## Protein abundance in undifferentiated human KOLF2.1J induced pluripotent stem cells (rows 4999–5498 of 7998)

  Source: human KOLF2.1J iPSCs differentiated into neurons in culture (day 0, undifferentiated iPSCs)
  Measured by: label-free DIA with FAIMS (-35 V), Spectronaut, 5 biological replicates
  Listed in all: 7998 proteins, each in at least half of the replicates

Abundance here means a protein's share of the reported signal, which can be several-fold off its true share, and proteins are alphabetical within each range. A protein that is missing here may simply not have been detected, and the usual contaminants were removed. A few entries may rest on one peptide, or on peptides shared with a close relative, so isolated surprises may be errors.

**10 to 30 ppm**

  ABCB8
  ABCC11
  ABHD14B
  ABHD17B
  ABLIM2
  ACAD10
  ACOT8
  ACOX3
  ACTR10
  ACTR3B
  ACTR6
  ACVR2A
  ACVR2B
  ADPRH
  AKR1C3
  ALAD
  ALG12
  AMER1
  ANKRD52
  AOX1
  AP3M2
  AP4M1
  AP5B1
  APBA2
  APBB2
  ARF6
  ARG1
  ARHGAP18
  ARHGEF10L
  ARHGEF19
  ARMC10
  ARMCX4
  ARMH3
  ARPC3
  ASPM
  ATAD2
  ATAD2B
  ATF7-NPFF
  ATG14
  ATG16L1
  ATG2A
  ATP11C
  ATP2A3
  ATP6V1G1
  BACH1
  BAG3
  BCHE
  BDH1
  BICD1
  BLTP3A
  BMPR1A
  BPHL
  BPNT2
  BRCC3
  BRD8
  BRPF3
  BRSK2
  CABLES2
  CADM1
  CADM4
  CALCOCO2
  CAND2
  CARD10
  CARNMT1
  CASC3
  CCDC59
  CCDC77
  CCDC85C
  CCM2
  CD151
  CDC20
  CDC25C
  CDC7
  CDCA3
  CDK18
  CDK5RAP2
  CENPC
  CENPF
  CENPP
  CENPQ
  CEP192
  CEP85L
  CEP97
  CHAC2
  CHD6
  CLCC1
  CLCN3
  COG7
  COQ3
  COX5A
  CPNE8
  CPS1
  CSNK1G2
  CTDNEP1
  CWF19L1
  CWH43
  CXorf38
  DCAF8
  DCC
  DCUN1D5
  DECR1
  DGAT1
  DHTKD1
  DIMT1
  DNAJB4
  DNLZ
  DNMBP
  DPY19L3
  DRAXIN
  DSN1
  DTX3
  DVL1
  DYNC2LI1
  DYNLT1
  DYRK1A
  ECI1
  EDEM3
  EGFL7
  EGLN1
  EIF2AK3
  EIF2B2
  ELF2
  ELK1
  ELP4
  EMSY
  ENGASE
  EPHA2
  EPHB1
  EPHB2
  EPN2
  ERF
  ERICH1
  ERLEC1
  ERRFI1
  ESS2
  ETV3
  EURL
  EXD2
  FABP3
  FADD
  FAM111B
  FAM193A
  FAM76B
  FAM83E
  FAM83F
  FARS2
  FBXL12
  FBXO11
  FBXO21
  FBXO33
  FBXO42
  FBXO44
  FBXW9
  FERRY3
  FHDC1
  FIG4
  FIZ1
  FMN2
  FMNL3
  FNBP1
  FNBP4
  FOXK2
  FRA10AC1
  FRMD8
  FTSJ1
  GALT
  GARRE1
  GATM
  GCC2
  GCNT2
  GEMIN6
  GET1-SH3BGR
  GMIP
  GMPPA
  GOLGA4
  GOLM2
  GON4L
  GORASP1
  GPR143
  GPX1
  GRK6
  GRPEL1
  GTDC1
  GTF2H2/GTF2H2C
  GTPBP10
  GTPBP3
  GTPBP6
  HAUS3
  HEATR5B
  HEATR6
  HECTD3
  HJURP
  HMMR
  HSPBAP1
  HUS1
  IDO1
  IFNGR1
  IFT172
  IFT56
  IFT74
  IGFBPL1
  IGSF3
  IKBKG
  ILRUN
  INPP5F
  INTS9
  IPMK
  IRF6
  IRGQ
  ITGA2
  ITPR2
  JAGN1
  JMJD1C
  KANSL2
  KAT5
  KCNN2
  KCTD1
  KCTD7
  KCTD9
  KDM6A
  KIAA0930
  KIAA1217
  KIF18B
  KIF5A
  KLF3
  KLHL22
  KLHL25
  KMT2B
  KMT2D
  KTI12
  LEFTY2/LEFTY1
  LENG1
  LGALS1
  LGALSL
  LIMK1
  LIMK2
  LOC122526780
  LOXL4
  LPCAT3
  LRATD2
  LRP4
  LRRC57
  LSM6
  LYPLA2
  MACF1
  MAD2L1BP
  MALT1
  MAML1
  MAN1B1
  MAP3K11
  MBTD1
  MGMT
  MKRN1
  MMAB
  MOCS1
  MORF4L2
  MOSPD2
  MPC2
  MPP1
  MPP7
  MRC2
  MRFAP1L1/MRFAP1
  MRM2
  MRPL2
  MRPL27
  MRPL28
  MRPS24
  MT-ATP8
  MTCL2
  MYCBP2
  MYCN
  MYH4
  MYO10
  MYO1D
  NACC2
  NCSTN
  NEDD8
  NEDD8-MDP1
  NEIL2
  NEMF
  NEPRO
  NFU1
  NHERF2
  NKTR
  NOVA2
  NPRL3
  NRAS
  NTAN1
  NUDT19
  OGFOD3
  OLFM2
  OTUD7B
  P4HA2
  PALLD
  PALM3
  PALS1
  PAM
  PCDHB2
  PDCD4
  PDLIM2
  PDLIM4
  PEA15
  PEG10
  PELO
  PEX19
  PGAP6
  PHC1
  PHETA2
  PHKB
  PHKG2
  PIN4
  PKD2
  PKN3
  PLCH1
  PLCXD1
  PLEKHA8
  PLEKHG4B
  PLPP3
  PNMA8A
  PNPO
  POLG2
  POLR3B
  POLR3H
  PPCS
  PPP1R14B
  PPP2R5C
  PRKAB2
  PRKCB
  PRKCQ
  PRMT9
  PRTFDC1
  PUDP
  PYCARD
  QSOX1
  RAB23
  RAB9A
  RAD51
  RAD51D
  RAP1GAP
  RARS2
  RBM23
  RBM4B
  RBM5
  RBMS2
  RBMX2
  RCHY1
  RELA
  RESF1
  RETSAT
  RIMKLB
  RIOK3
  RIPK2
  RNF123
  RNF170
  RNF25
  RNF26
  RNF41
  RNPC3
  ROGDI
  RPP21
  RPS6KA2
  RSAD1
  RSBN1
  RSBN1L
  RTL1
  RXRB
  RXRG
  SAMD1
  SAPCD2
  SCG2
  SEC14L4
  SELENOF
  SELENOT
  SEPTIN5
  SETMAR
  SFXN4
  SH2B1
  SHROOM2
  SHROOM3
  SIAH1
  SLA2
  SLC22A17
  SLC25A40
  SLC35E1
  SLC38A2
  SLC49A4
  SLC4A1AP
  SLC7A2
  SLFN13
  SMARCAL1
  SNAP23
  SNRPC
  SNUPN
  SNX30
  SNX7
  SP1
  SPARC
  SPG21
  SRF
  SRGAP1
  SRGAP3
  SRSF12
  SSBP3
  STAP2
  STK33
  STK4
  STMN3
  STX16
  STXBP1
  SURF2
  SVBP
  SYAP1
  SYF2
  SYNJ2BP
  SYT1
  TADA1
  TADA2B
  TAF10
  TAOK2
  TAX1BP1
  TBC1D22A
  TBC1D7
  TBC1D9B
  TBCEL
  TENT2
  TFAP4
  TFDP2
  THEM4
  TIMM13
  TIMM29
  TIPRL
  TM7SF3
  TMCO6
  TMEM131L
  TNIP1
  TOM1L1
  TOR3A
  TPPP
  TRAFD1
  TRAPPC9
  TRIM11
  TRIM2
  TRIM3
  TRIM46
  TRIT1
  TSC22D4
  TSPYL5
  TTPAL
  TUT4
  UACA
  UBAC1
  UBE2E2
  UBE2F
  UBE3C
  UBE3D
  UBQLN4
  UBXN2A
  UQCC2
  URI1
  USE1
  USP25
  USP36
  VAMP4
  VPS28
  VPS41
  WASF3
  WASL
  WDR13
  WDR35
  WDR81
  WHR1
  XKR8
  ZBTB10
  ZBTB12
  ZBTB24
  ZBTB3
  ZBTB33
  ZBTB40
  ZC3H8
  ZC4H2
  ZFP36L2
  ZFYVE9
  ZMAT4
  ZMPSTE24
  ZMYND11
  ZNF131
  ZNF362
  ZNF423
  ZNF444
  ZNF501
  ZNF511
  ZNF526
  ZNF618
  ZNF639
  ZNF69
  ZNF784
  ZNF799/ZNF443
  ZNF8
  ZNF813
  ZNRF1